**dhps (Deoxyhypusine synthase) in Danio rerio**

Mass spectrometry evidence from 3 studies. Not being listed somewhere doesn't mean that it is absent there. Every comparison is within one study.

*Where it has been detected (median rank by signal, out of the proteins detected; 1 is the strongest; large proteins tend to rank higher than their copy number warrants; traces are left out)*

• embryo; #1700 of 3800 (1 study)
• larval trunk; #3300 of 6800 (1 study)
• PAC2 cells; #4000 of 6400 (1 study)

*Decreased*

• day 14 (stationary phase) vs day 8 (exponential phase) — zebrafish PAC2 embryonic cell line cultured cells — 2-fold (n=4)
• day 28 (late stationary phase) vs day 4 (early exponential phase) — zebrafish PAC2 embryonic cell line cultured cells — 2.4-fold (n=3)
• day 18 (early stationary phase) vs day 7 (mid-exponential phase) — zebrafish PAC2 embryonic cell line cultured cells — 2.3-fold (n=3)